# Paraflagellar rod (PFR) assembly factor 2 (Tb927.7.1360), Trypanosoma brucei [Tb927.7.1360:mRNA-p1]

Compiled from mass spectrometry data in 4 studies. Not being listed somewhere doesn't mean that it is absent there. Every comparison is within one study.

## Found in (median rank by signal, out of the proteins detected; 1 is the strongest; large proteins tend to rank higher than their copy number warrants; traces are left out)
- bloodstream form | #1200 of 3900 (1 study)
- cultured cells | #2200 of 3900 (2 studies, 1600 to 2700)

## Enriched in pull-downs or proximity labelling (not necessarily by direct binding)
- PFR-AF1::mNG pull-down vs soluble mNG alone [anti-mNeonGreen pull-downs from Trypanosoma brucei cells]: quantified only in PFR-AF1::mNG (n=3)